**plscr3b (Phospholipid scramblase), Danio rerio**

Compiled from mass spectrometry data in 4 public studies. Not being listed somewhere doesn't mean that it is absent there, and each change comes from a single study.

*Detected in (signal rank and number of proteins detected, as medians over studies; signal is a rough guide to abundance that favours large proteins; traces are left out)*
* gastrointestinal tract — no. 450 of 1700 (1 study)
* larval trunk — no. 1800 of 5700 (1 study)
* atrium — no. 3600 of 5300 (1 study)
* PAC2 cells — no. 4100 of 6400 (1 study)

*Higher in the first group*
* zebrafish PAC2 embryonic cell line cultured cells; day 28 (late stationary phase) vs day 4 (early exponential phase): 1.7x (n=3)